# Pseudomonas aeruginosa PA5178 (Potassium binding protein Kbp)

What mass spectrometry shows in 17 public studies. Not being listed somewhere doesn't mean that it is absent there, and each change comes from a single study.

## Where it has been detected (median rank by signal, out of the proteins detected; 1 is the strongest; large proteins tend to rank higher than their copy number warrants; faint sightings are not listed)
• cultured cells [#230 of 2800 (10 studies, middle half 160 to 400)]
• intracellular in epithelial cells (Pseudomonas aeruginosa with Homo sapiens) [#300 of 4200 (1 study)]
• cultured cells (Pseudomonas aeruginosa with Pseudomonas phage phiKZ) [#1000 of 3000 (2 studies, 350 to 1700)]

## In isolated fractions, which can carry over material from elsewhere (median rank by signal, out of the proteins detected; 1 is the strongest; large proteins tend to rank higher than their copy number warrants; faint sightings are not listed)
• cultured cells, outer membrane [#31 of 490 (1 study)]
• cultured cells, membranes [#77 of 430 (1 study)]
• cultured cells, extracellular vesicles [#160 of 1500 (2 studies, 110 to 200)]
• cultured cells, cell surface [#150 of 930 (1 study)]
• cultured cells, culture medium [#130 of 440 (1 study)]

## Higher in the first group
• hydrogen peroxide (2 h) vs untreated 2 h control [Pseudomonas aeruginosa clinical isolate LESB58 grown in cation-adjusted Mueller-Hinton broth]: 2.1x (n=4)
• carbenicillin (4 h) vs untreated 4 h control [Pseudomonas aeruginosa clinical isolate LESB58 grown in cation-adjusted Mueller-Hinton broth]: 8.1x (n=4)

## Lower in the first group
• oxaborole-resistant mutant 5 vs wild type [Pseudomonas aeruginosa cultured in LB medium to early stationary phase]: 3.5x (n=4)
• oxaborole-resistant mutant 7 vs wild type [Pseudomonas aeruginosa cultured in LB medium to early stationary phase]: 2.9x (n=4)
• oxaborole-resistant mutant 10 vs wild type [Pseudomonas aeruginosa cultured in LB medium to early stationary phase]: 3.7x (n=4)
• oxaborole-resistant mutant 11 vs wild type [Pseudomonas aeruginosa cultured in LB medium to early stationary phase]: 3x (n=4)

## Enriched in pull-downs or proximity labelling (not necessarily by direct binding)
• heme probe IW02 vs DMSO [probe-labelled, biotin-enriched proteins from Pseudomonas aeruginosa PAO1 cells]: quantified only in probe IW02 (n=4)